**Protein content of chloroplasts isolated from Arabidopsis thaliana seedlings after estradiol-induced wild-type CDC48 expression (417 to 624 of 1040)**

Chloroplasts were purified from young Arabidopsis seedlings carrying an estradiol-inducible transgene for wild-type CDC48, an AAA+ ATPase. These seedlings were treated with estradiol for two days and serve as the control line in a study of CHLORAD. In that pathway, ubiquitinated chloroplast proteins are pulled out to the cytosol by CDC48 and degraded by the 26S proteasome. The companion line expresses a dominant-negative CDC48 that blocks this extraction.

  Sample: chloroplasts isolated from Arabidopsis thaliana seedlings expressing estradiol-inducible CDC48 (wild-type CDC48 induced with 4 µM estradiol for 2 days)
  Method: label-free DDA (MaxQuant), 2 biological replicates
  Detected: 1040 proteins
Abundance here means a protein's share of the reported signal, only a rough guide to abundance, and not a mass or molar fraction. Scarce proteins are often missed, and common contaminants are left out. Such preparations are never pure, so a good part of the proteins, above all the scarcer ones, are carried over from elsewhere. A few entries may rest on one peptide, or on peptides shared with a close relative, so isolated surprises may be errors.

417. NAD(P)H-quinone oxidoreductase subunit U, chloroplastic (ndhU)	120 ppm, annotated in: plastid and chloroplast
418. Phospho-2-dehydro-3-deoxyheptonate aldolase 2, chloroplastic (DHS2)	120 ppm, annotated in: plastid and chloroplast
419. Photosynthetic NDH subunit of lumenal location 4, chloroplastic (PNSL4)	120 ppm, annotated in: plastid and chloroplast
420. ABC transporter I family member 6, chloroplastic (ABCI6)	120 ppm, annotated in: plastid and chloroplast
421. Aspartate--tRNA ligase, chloroplastic/mitochondrial (At4g33760)	120 ppm, annotated in: plastid and chloroplast
422. 2-C-methyl-D-erythritol 2,4-cyclodiphosphate synthase, chloroplastic (ISPF)	120 ppm, annotated in: plastid and chloroplast
423. Bifunctional monothiol glutaredoxin-S16, chloroplastic (GRXS16)	120 ppm, annotated in: plastid and chloroplast
424. Sec-independent protein translocase protein TATB, chloroplastic (TATB)	120 ppm, annotated in: plastid and chloroplast
425. Glutathione S-transferase L2, chloroplastic (GSTL2)	120 ppm, annotated in: plastid and chloroplast
426. Tryptophan synthase beta chain 1, chloroplastic (TSB1)	110 ppm, annotated in: plastid and chloroplast
427. UPF0548 protein At2g17695 (At2g17695)	110 ppm
428. Probable carotenoid cleavage dioxygenase 4, chloroplastic (CCD4)	110 ppm, annotated in: plastid and chloroplast
429. Iron-sulfur cluster assembly SufBD family protein ABCI8, chloroplastic (ABCI8)	110 ppm, annotated in: plastid and chloroplast
430. Chlorophyll synthase, chloroplastic (CHLG)	110 ppm, annotated in: plastid and chloroplast
431. Histidinol dehydrogenase, chloroplastic (HISN8)	110 ppm, annotated in: plastid and chloroplast
432. 3-dehydroquinate synthase, chloroplastic (DHQS)	110 ppm, annotated in: plastid and chloroplast
433. Single-stranded DNA-binding protein WHY3, chloroplastic (WHY3)	110 ppm, annotated in: plastid and chloroplast
434. Protease Do-like 8, chloroplastic (DEGP8)	110 ppm, annotated in: plastid and chloroplast
435. Protein PROTON GRADIENT REGULATION 5, chloroplastic (PGR5)	110 ppm, annotated in: plastid and chloroplast
436. Probable zinc metalloprotease EGY2, chloroplastic (EGY2)	110 ppm, annotated in: plastid and chloroplast
437. Cell division protein FtsY homolog, chloroplastic (CPFTSY)	110 ppm, annotated in: plastid and chloroplast
438. Rubisco accumulation factor 1.1, chloroplastic (RAF1.1)	110 ppm, annotated in: plastid and chloroplast
439. Diaminopimelate epimerase, chloroplastic (DAPF)	110 ppm, annotated in: plastid and chloroplast
440. Plastidial pyruvate kinase 3, chloroplastic (PKP3)	110 ppm, annotated in: plastid and chloroplast
441. NAD(P)H-quinone oxidoreductase subunit N, chloroplastic (ndhN)	110 ppm, annotated in: plastid and chloroplast
442. Alpha-amylase 3, chloroplastic (AMY3)	110 ppm, annotated in: plastid and chloroplast
443. Rhodanese-like domain-containing protein 10 (STR10)	100 ppm, annotated in: membrane
444. Argininosuccinate lyase, chloroplastic (At5g10920)	100 ppm, annotated in: plastid and chloroplast
445. Magnesium-chelatase subunit ChlI-2, chloroplastic (CHLI2)	100 ppm, annotated in: plastid and chloroplast
446. Photosystem II 5 kDa protein, chloroplastic (PSBT)	100 ppm, annotated in: plastid and chloroplast
447. Acetylglutamate kinase, chloroplastic (NAGK)	100 ppm, annotated in: plastid and chloroplast
448. NAD(P)H-quinone oxidoreductase subunit M, chloroplastic (ndhM)	100 ppm, annotated in: plastid and chloroplast
449. Chloroplastic lipocalin (CHL)	100 ppm, annotated in: plastid and chloroplast
450. ATP sulfurylase 4, chloroplastic (APS4)	100 ppm, annotated in: plastid and chloroplast
451. Signal recognition particle 43 kDa protein, chloroplastic (CAO)	100 ppm, annotated in: plastid and chloroplast
452. Peptide deformylase 1B, chloroplastic/mitochondrial (PDF1B)	100 ppm, annotated in: plastid and chloroplast
453. Large ribosomal subunit protein cL38 (PSRP6)	100 ppm, annotated in: plastid and chloroplast
454. Protein ACTIVITY OF BC1 COMPLEX KINASE 3, chloroplastic (ABC1K3)	100 ppm, annotated in: plastid and chloroplast
455. DNA-directed RNA polymerase subunit beta'' (rpoC2)	99 ppm, annotated in: plastid and chloroplast
456. [Fructose-bisphosphate aldolase]-lysine N-methyltransferase, chloroplastic (LSMT-L)	99 ppm, annotated in: plastid and chloroplast
457. Glutathione S-transferase U19 (GSTU19)	98 ppm, annotated in: cytoplasm and cytosol
458. Bifunctional 3-dehydroquinate dehydratase/shikimate dehydrogenase, chloroplastic (EMB3004)	97 ppm, annotated in: plastid and chloroplast
459. ATP phosphoribosyltransferase 2, chloroplastic (HISN1B)	96 ppm, annotated in: plastid and chloroplast
460. DEAD-box ATP-dependent RNA helicase 3, chloroplastic (RH3)	95 ppm, annotated in: plastid and chloroplast
461. Biotin carboxyl carrier protein of acetyl-CoA carboxylase 1, chloroplastic (BCCP1)	94 ppm, annotated in: plastid and chloroplast
462. Phosphoglucan phosphatase DSP4, chloroplastic (DSP4)	94 ppm, annotated in: plastid and chloroplast
463. Rhodanese-like domain-containing protein 11, chloroplastic (STR11)	94 ppm, annotated in: plastid and chloroplast
464. Preprotein translocase subunit SECE1 (SECE1)	93 ppm, annotated in: plastid and chloroplast
465. Serine/threonine-protein kinase STN8, chloroplastic (STN8)	92 ppm, annotated in: plastid and chloroplast
466. Protein ACTIVITY OF BC1 COMPLEX KINASE 1, chloroplastic (ABC1K1)	91 ppm, annotated in: plastid and chloroplast
467. Glutamate--tRNA ligase, chloroplastic/mitochondrial (OVA3)	90 ppm, annotated in: plastid and chloroplast
468. Plastocyanin minor isoform, chloroplastic (PETE)	90 ppm, annotated in: plastid and chloroplast
469. Carboxyvinyl-carboxyphosphonate phosphorylmutase, chloroplastic (At1g77060)	90 ppm, annotated in: plastid and chloroplast
470. Probable transcriptional regulatory protein At2g25830 (At2g25830)	90 ppm
471. Uncharacterized protein At4g13200, chloroplastic (At4g13200)	90 ppm, annotated in: plastid and chloroplast
472. Dicarboxylate transporter 2.1, chloroplastic (DIT2-1)	90 ppm, annotated in: plastid and chloroplast
473. Branched-chain-amino-acid aminotransferase 3, chloroplastic (BCAT3)	89 ppm, annotated in: plastid and chloroplast
474. Ferredoxin--NADP reductase, root isozyme 1, chloroplastic (RFNR1)	89 ppm, annotated in: plastid and chloroplast
475. NAD(P)H-quinone oxidoreductase subunit O, chloroplastic (ndhO)	88 ppm, annotated in: plastid and chloroplast
476. Fe-S cluster assembly factor HCF101, chloroplastic (HCF101)	88 ppm, annotated in: plastid and chloroplast
477. Peptide methionine sulfoxide reductase B2, chloroplastic (MSRB2)	86 ppm, annotated in: plastid and chloroplast
478. Chaperone protein dnaJ A6, chloroplastic (DJA6)	86 ppm, annotated in: plastid and chloroplast
479. Catalase-2 (CAT2)	86 ppm, annotated in: cytoplasm and cytosol
480. Cell division protein FtsZ homolog 1, chloroplastic (FTSZ1)	86 ppm, annotated in: plastid and chloroplast
481. Superoxide dismutase [Fe] 2, chloroplastic (FSD2)	86 ppm, annotated in: plastid and chloroplast
482. Ornithine transcarbamylase, chloroplastic (OTC)	86 ppm, annotated in: plastid and chloroplast
483. Leucine--tRNA ligase, chloroplastic/mitochondrial (EMB2369)	86 ppm, annotated in: plastid and chloroplast
484. DNA-directed RNA polymerase subunit alpha (rpoA)	85 ppm, annotated in: plastid and chloroplast
485. 1,4-alpha-glucan-branching enzyme 2-2, chloroplastic/amyloplastic (SBE2.2)	84 ppm, annotated in: plastid and chloroplast
486. 4-alpha-glucanotransferase DPE1, chloroplastic/amyloplastic (DPE1)	84 ppm, annotated in: plastid and chloroplast
487. Protein ABCI7, chloroplastic (ABCI7)	83 ppm, annotated in: plastid and chloroplast
488. Aspartate carbamoyltransferase, chloroplastic (PYRB)	83 ppm, annotated in: plastid and chloroplast
489. Translocase of chloroplast 33, chloroplastic (TOC33)	83 ppm, annotated in: plastid and chloroplast
490. Pentatricopeptide repeat-containing protein At1g02150 (At1g02150)	82 ppm
491. Beta-amylase 2, chloroplastic (BAM2)	82 ppm, annotated in: plastid and chloroplast
492. Protein TIC 100 (TIC100)	82 ppm, annotated in: plastid and chloroplast
493. Tocopherol cyclase, chloroplastic (VTE1)	81 ppm, annotated in: plastid and chloroplast
494. Large ribosomal subunit protein bL19cz (At4g17560)	80 ppm, annotated in: plastid and chloroplast
495. Chlorophyll(ide) b reductase NOL, chloroplastic (NOL)	80 ppm, annotated in: plastid and chloroplast
496. Large ribosomal subunit protein bL36c (rpl36)	80 ppm, annotated in: plastid and chloroplast
497. D-amino-acid transaminase, chloroplastic (DAAT)	79 ppm, annotated in: plastid and chloroplast
498. Protein LPA2 (LPA2)	79 ppm, annotated in: plastid and chloroplast
499. Aldehyde dehydrogenase family 3 member I1, chloroplastic (ALDH3I1)	79 ppm, annotated in: plastid and chloroplast
500. Ferritin-4, chloroplastic (FER4)	78 ppm, annotated in: plastid and chloroplast
501. Photosystem I assembly protein Ycf4 (ycf4)	78 ppm, annotated in: plastid and chloroplast
502. Cytochrome b559 subunit beta (psbF)	78 ppm, annotated in: plastid and chloroplast
503. 3-phosphoshikimate 1-carboxyvinyltransferase, chloroplastic (At2g45300)	77 ppm, annotated in: plastid and chloroplast
504. Phosphoglucan phosphatase LSF1, chloroplastic (LSF1)	76 ppm, annotated in: plastid and chloroplast
505. Anthranilate phosphoribosyltransferase, chloroplastic (PAT1)	76 ppm, annotated in: plastid and chloroplast
506. Riboflavin biosynthesis protein PYRD, chloroplastic (PYRD)	76 ppm, annotated in: plastid and chloroplast
507. Pentatricopeptide repeat-containing protein At4g16390, chloroplastic (P67)	76 ppm, annotated in: plastid and chloroplast
508. Cysteine desulfurase 1, chloroplastic (NFS2)	76 ppm, annotated in: plastid and chloroplast
509. Chloroplast processing peptidase (PLSP1)	75 ppm, annotated in: plastid and chloroplast
510. Thioredoxin-like 3-1, chloroplastic (WCRKC1)	74 ppm, annotated in: plastid and chloroplast
511. NAD(P)H-quinone oxidoreductase subunit J, chloroplastic (ndhJ)	73 ppm, annotated in: plastid and chloroplast
512. NAD(P)H-quinone oxidoreductase subunit 5, chloroplastic (ndhF)	73 ppm, annotated in: plastid and chloroplast
513. Acetyl-coenzyme A synthetase, chloroplastic/glyoxysomal (ACS)	73 ppm, annotated in: plastid and chloroplast
514. NAD(P)H-quinone oxidoreductase subunit K, chloroplastic (ndhK)	73 ppm, annotated in: plastid and chloroplast
515. Uncharacterized methyltransferase At2g41040, chloroplastic (At2g41040)	72 ppm, annotated in: plastid and chloroplast
516. Histidine--tRNA ligase, chloroplastic/mitochondrial (At3g46100)	72 ppm, annotated in: plastid and chloroplast
517. DExH-box ATP-dependent RNA helicase DExH15 chloroplastic (ISE2)	72 ppm, annotated in: plastid and chloroplast
518. Beta-ketoacyl-[acyl-carrier-protein] synthase III, chloroplastic (At1g62640)	71 ppm, annotated in: plastid and chloroplast
519. Long-chain-fatty-acid--[acyl-carrier-protein] ligase AEE15, chloroplastic (AAE15)	71 ppm, annotated in: plastid and chloroplast
520. Protein LOW PSII ACCUMULATION 1, chloroplastic (LPA1)	70 ppm, annotated in: plastid and chloroplast
521. Phosphoribosylamine--glycine ligase, chloroplastic (PUR2)	69 ppm, annotated in: plastid and chloroplast
522. Fatty-acid-binding protein 1 (FAP1)	68 ppm, annotated in: plastid and chloroplast
523. Heat shock 70 kDa protein 1 (HSP70-1/HSP70-4/HSP70-2)	68 ppm, annotated in: cytoplasm and cytosol
524. Pullulanase 1, chloroplastic (PU1)	67 ppm, annotated in: plastid and chloroplast
525. Starch synthase 3, chloroplastic/amyloplastic (SS3)	67 ppm, annotated in: plastid and chloroplast
526. Tyrosine--tRNA ligase, chloroplastic/mitochondrial (EMB2768)	67 ppm, annotated in: plastid and chloroplast
527. Stromal processing peptidase, chloroplastic (SPP)	66 ppm, annotated in: plastid and chloroplast
528. Carotene epsilon-monooxygenase, chloroplastic (CYP97C1)	66 ppm, annotated in: plastid and chloroplast
529. Bifunctional aspartokinase/homoserine dehydrogenase 1, chloroplastic (AKHSDH1)	66 ppm, annotated in: plastid and chloroplast
530. Thylakoid lumenal 19 kDa protein, chloroplastic (At3g63540)	66 ppm, annotated in: plastid and chloroplast
531. Translation factor GUF1 homolog, chloroplastic (At5g08650)	65 ppm, annotated in: plastid and chloroplast
532. Pyruvate dehydrogenase E1 component subunit beta-2, chloroplastic (PDH-E1 BETA)	65 ppm, annotated in: plastid and chloroplast
533. Phosphoribosylaminoimidazole-succinocarboxamide synthase, chloroplastic (PUR7)	65 ppm, annotated in: plastid and chloroplast
534. Peptidyl-prolyl cis-trans isomerase FKBP20-2, chloroplastic (FKBP20-2)	65 ppm, annotated in: plastid and chloroplast
535. Photosynthetic NDH subunit of subcomplex B 4, chloroplastic (PNSB4)	64 ppm, annotated in: plastid and chloroplast
536. ATP phosphoribosyltransferase 1, chloroplastic (HISN1A)	64 ppm, annotated in: plastid and chloroplast
537. Protein CURVATURE THYLAKOID 1C, chloroplastic (CURT1C)	64 ppm, annotated in: plastid and chloroplast
538. Sec-independent protein translocase protein TATA, chloroplastic (TATA)	63 ppm, annotated in: plastid and chloroplast
539. Small ribosomal subunit protein uS12cz/uS12cy (rps12-A)	62 ppm, annotated in: plastid and chloroplast
540. Monothiol glutaredoxin-S12, chloroplastic (GRXS12)	62 ppm, annotated in: plastid and chloroplast
541. Protein FATTY ACID EXPORT 3, chloroplastic (FAX3)	62 ppm, annotated in: plastid and chloroplast
542. Outer envelope protein 80, chloroplastic (OEP80)	62 ppm, annotated in: plastid and chloroplast
543. Omega-amidase, chloroplastic (NLP3)	62 ppm, annotated in: plastid and chloroplast
544. Thioredoxin-like protein CITRX, chloroplastic (CITRX)	61 ppm, annotated in: plastid and chloroplast
545. Photosystem I chlorophyll a/b-binding protein 6, chloroplastic (LHCA6)	61 ppm, annotated in: plastid and chloroplast
546. Cystathionine beta-lyase, chloroplastic (At3g57050)	61 ppm, annotated in: plastid and chloroplast
547. Peptide methionine sulfoxide reductase B1, chloroplastic (MSRB1)	61 ppm, annotated in: plastid and chloroplast
548. Galactolipid galactosyltransferase SFR2, chloroplastic (SFR2)	61 ppm, annotated in: plastid and chloroplast
549. NAD(P)H-quinone oxidoreductase subunit I, chloroplastic (ndhI)	60 ppm, annotated in: plastid and chloroplast
550. D-xylose-proton symporter-like 3, chloroplastic (At5g59250)	60 ppm, annotated in: plastid and chloroplast
551. Protoporphyrinogen oxidase 2, chloroplastic/mitochondrial (PPOX2)	60 ppm, annotated in: plastid and chloroplast
552. Inner membrane protein ALBINO3, chloroplastic (ALB3)	60 ppm, annotated in: plastid and chloroplast
553. CDGSH iron-sulfur domain-containing protein NEET (NEET)	59 ppm, annotated in: plastid and chloroplast
554. Translocase of chloroplast 159, chloroplastic (TOC159)	59 ppm, annotated in: plastid and chloroplast
555. Cell division protein FtsZ homolog 2-1, chloroplastic (FTSZ2-1)	59 ppm, annotated in: plastid and chloroplast
556. Serine--tRNA ligase, chloroplastic/mitochondrial (OVA7)	59 ppm, annotated in: plastid and chloroplast
557. Bifunctional aspartokinase/homoserine dehydrogenase 2, chloroplastic (AKHSDH2)	59 ppm, annotated in: plastid and chloroplast
558. Phosphoserine aminotransferase 1, chloroplastic (PSAT1)	59 ppm, annotated in: plastid and chloroplast
559. Phytyl ester synthase 1, chloroplastic (PES1)	58 ppm, annotated in: plastid and chloroplast
560. 4-diphosphocytidyl-2-C-methyl-D-erythritol kinase, chloroplastic (ISPE)	58 ppm, annotated in: plastid and chloroplast
561. PsbP domain-containing protein 2, chloroplastic (PPD2)	58 ppm, annotated in: plastid and chloroplast
562. Isocitrate dehydrogenase [NADP], chloroplastic/mitochondrial (At5g14590)	58 ppm, annotated in: plastid and chloroplast
563. Carboxyl-terminal-processing peptidase 2, chloroplastic (CTPA2)	57 ppm, annotated in: plastid and chloroplast
564. Plastidal glycolate/glycerate translocator 1, chloroplastic (PLGG1)	57 ppm, annotated in: plastid and chloroplast
565. Protochlorophyllide reductase B, chloroplastic (PORB)	57 ppm, annotated in: plastid and chloroplast
566. Preprotein translocase subunit SCY1, chloroplastic (SCY1)	56 ppm, annotated in: plastid and chloroplast
567. Protein CHLORORESPIRATORY REDUCTION 6, chloroplastic (CRR6)	56 ppm, annotated in: plastid and chloroplast
568. Elongation factor 1-alpha 2 (A2/A4/A3/…)	55 ppm, annotated in: cytoplasm
569. Outer envelope pore protein 24B, chloroplastic (OEP24B)	54 ppm, annotated in: plastid and etioplast membrane
570. ATP sulfurylase 2 (APS2)	54 ppm, annotated in: plastid and chloroplast
571. DNA-directed RNA polymerase subunit beta' (rpoC1)	54 ppm, annotated in: plastid and chloroplast
572. Chaperonin CPN60, mitochondrial (CPN60/At2g33210)	54 ppm, detected in 1 of 2, annotated in: mitochondrion
573. Probable protein phosphatase 2C 26 (At2g30170)	54 ppm
574. Magnesium-chelatase subunit ChlH, chloroplastic (CHLH)	53 ppm, annotated in: plastid and chloroplast
575. Probable protein phosphatase 2C 62 (At4g33500)	53 ppm
576. Protochlorophyllide-dependent translocon component 52, chloroplastic (PTC52)	53 ppm, annotated in: plastid and chloroplast
577. Peptide chain release factor APG3, chloroplastic (APG3)	52 ppm, annotated in: plastid and chloroplast
578. Probable inactive shikimate kinase like 2, chloroplastic (SKL2)	52 ppm, annotated in: plastid and chloroplast
579. Chloroplast envelope quinone oxidoreductase homolog (CEQORH)	52 ppm, annotated in: plastid and chloroplast
580. Rhodanese-like/PpiC domain-containing protein 12, chloroplastic (At5g19370)	52 ppm, annotated in: plastid and chloroplast
581. DNA gyrase subunit A, chloroplastic/mitochondrial (GYRA)	52 ppm, annotated in: plastid and chloroplast
582. Monofunctional riboflavin biosynthesis protein RIBA 3, chloroplastic (RIBA3)	51 ppm, annotated in: plastid and chloroplast
583. Protein TIC 56, chloroplastic (TIC56)	51 ppm, annotated in: plastid and chloroplast
584. DNA repair RAD52-like protein 2, chloroplastic (RAD52-2)	51 ppm, annotated in: plastid and chloroplast
585. Thioredoxin-like 2-2, chloroplastic (At4g29670)	51 ppm, annotated in: plastid and chloroplast
586. Probable bifunctional methylthioribulose-1-phosphate dehydratase/enolase-phosphatase E1 (At5g53850)	50 ppm
587. Malate dehydrogenase 2, peroxisomal (PMDH2)	50 ppm, annotated in: peroxisome
588. Protein DJ-1 homolog B (DJ1B)	49 ppm, annotated in: plastid and chloroplast
589. K(+) efflux antiporter 2, chloroplastic (KEA2)	49 ppm, annotated in: plastid and chloroplast
590. Homoserine kinase (HSK)	49 ppm, annotated in: plastid and chloroplast
591. Photosynthetic NDH subunit of subcomplex B 5, chloroplastic (PNSB5)	48 ppm, annotated in: plastid and chloroplast
592. Monothiol glutaredoxin-S14, chloroplastic (GRXS14)	48 ppm, detected in 1 of 2, annotated in: plastid and chloroplast
593. Thioredoxin-like protein HCF164, chloroplastic (HCF164)	48 ppm, annotated in: plastid and chloroplast
594. Translocase of chloroplast 34, chloroplastic (TOC34)	48 ppm, annotated in: plastid and chloroplast
595. 7-hydroxymethyl chlorophyll a reductase, chloroplastic (HCAR)	47 ppm, annotated in: plastid and chloroplast
596. Probable inactive ATP-dependent zinc metalloprotease FTSHI 1, chloroplastic (FTSHI1)	47 ppm, annotated in: plastid and chloroplast
597. Peptidyl-prolyl cis-trans isomerase FKBP16-1, chloroplastic (FKBP16-1)	47 ppm, annotated in: plastid and chloroplast
598. Photosystem I chlorophyll a/b-binding protein 5, chloroplastic (LHCA5)	47 ppm, annotated in: plastid and chloroplast
599. Probable starch synthase 4, chloroplastic/amyloplastic (SS4)	46 ppm, annotated in: plastid and chloroplast
600. Histidine biosynthesis bifunctional protein hisIE, chloroplastic (HISN2)	46 ppm, annotated in: plastid and chloroplast
601. 6-phosphogluconolactonase 3, chloroplastic (PGL3)	46 ppm, annotated in: plastid and chloroplast
602. Uncharacterized methyltransferase At1g78140, chloroplastic (At1g78140)	45 ppm, annotated in: plastid and chloroplast
603. Chaperone protein ClpC2, chloroplastic (CLPC2)	44 ppm, annotated in: plastid and chloroplast
604. Protein PLASTID TRANSCRIPTIONALLY ACTIVE 12, chloroplastic (PTAC12)	44 ppm, annotated in: plastid and chloroplast
605. Lysine--tRNA ligase, chloroplastic/mitochondrial (OVA5)	43 ppm, annotated in: plastid and chloroplast
606. Outer envelope pore protein 37, chloroplastic (OEP37)	42 ppm, annotated in: plastid and chloroplast
607. Protein PLASTID TRANSCRIPTIONALLY ACTIVE 10 (PTAC10)	42 ppm, annotated in: plastid and chloroplast
608. Protein PLASTID TRANSCRIPTIONALLY ACTIVE 14 (PTAC14)	41 ppm, annotated in: plastid and chloroplast
609. S-adenosylmethionine carrier 1, chloroplastic/mitochondrial (SAMC1)	41 ppm, annotated in: mitochondrion and plastid
610. Photosystem I assembly protein Ycf3 (ycf3)	40 ppm, annotated in: plastid and chloroplast
611. Plastidic glucose transporter 4 (At5g16150)	40 ppm, annotated in: plastid and chloroplast
612. Photosystem II D1 precursor processing protein PSB27-H2, chloroplastic (PSB27-2)	40 ppm, annotated in: plastid and chloroplast
613. Thiol-disulfide oxidoreductase LTO1 (LTO1)	40 ppm, annotated in: plastid and chloroplast
614. Thylakoid lumenal 15.0 kDa protein 2, chloroplastic (At5g52970)	40 ppm, annotated in: plastid and chloroplast
615. Protein BOLA4, chloroplastic/mitochondrial (BOLA4)	40 ppm, annotated in: plastid and chloroplast
616. Protein Ycf2 (ycf2-A)	39 ppm, annotated in: plastid and chloroplast
617. Bifunctional aspartate aminotransferase and glutamate/aspartate-prephenate aminotransferase (PAT)	39 ppm, annotated in: plastid and chloroplast
618. Proline iminopeptidase (PIP)	39 ppm, annotated in: cytoplasm
619. ATP-dependent zinc metalloprotease FTSH 12, chloroplastic (FTSH12)	39 ppm, annotated in: plastid and chloroplast
620. Thiosulfate/3-mercaptopyruvate sulfurtransferase 1, mitochondrial (STR1)	39 ppm, annotated in: mitochondrion
621. Pentatricopeptide repeat-containing protein At1g74850, chloroplastic (PTAC2)	38 ppm, annotated in: plastid and chloroplast
622. Thioredoxin X, chloroplastic (ATHX)	38 ppm, annotated in: plastid and chloroplast
623. Phosphoribosylformylglycinamidine cyclo-ligase, chloroplastic (PUR5)	38 ppm, annotated in: plastid and chloroplast
624. Acetolactate synthase, chloroplastic (ALS)	37 ppm, annotated in: plastid and chloroplast